MAP3K15 – Mitogen-activated protein kinase kinase kinase 15, Homo sapiens

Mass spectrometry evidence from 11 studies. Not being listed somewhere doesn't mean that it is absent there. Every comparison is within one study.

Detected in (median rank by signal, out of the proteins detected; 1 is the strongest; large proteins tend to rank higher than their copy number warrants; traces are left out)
• urinary bladder: #600 of 1600 (1 study)
• adrenal gland: #3300 of 6900 (2 studies, 1700 to 4900)
• 1321N1 cells: #4500 of 11000 (1 study)
• KBM-7 cells: #5200 of 7500 (1 study)
• Huh7 cells: #7200 of 11000 (1 study)

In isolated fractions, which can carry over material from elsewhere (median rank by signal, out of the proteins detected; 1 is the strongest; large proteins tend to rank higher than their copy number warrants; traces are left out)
• MDA-MB-231 cells, mitochondria: #420 of 2100 (1 study)

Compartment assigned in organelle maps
• cytosol, including cytoskeleton: HCC827 cells
• cytosol: HEK293 cells

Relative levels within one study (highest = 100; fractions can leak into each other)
• MDA-MB-231 cells mitochondria 100, T47D cells mitochondria 9, MCF-12F cells mitochondria 5

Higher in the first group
• human HEK293T cells | miR-34a vs negative control siRNA | 1.4x (n=5)
• human HEK293T cells | abasic-modified miR-34a vs negative control siRNA | 1.3x (n=5)

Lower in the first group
• human Calu-3 lung adenocarcinoma cells | alpha variant SARS-CoV-2 (7 days) vs not infected | 1.4x (n=3)
• formalin-fixed paraffin-embedded testis biopsies from men with azoospermia | hypospermatogenesis vs obstructive azoospermia with normal spermatogenesis | 5.3x (n=9)
• formalin-fixed paraffin-embedded testis biopsies from men with azoospermia | Sertoli cell only syndrome vs obstructive azoospermia with normal spermatogenesis | 6.1x (n=9)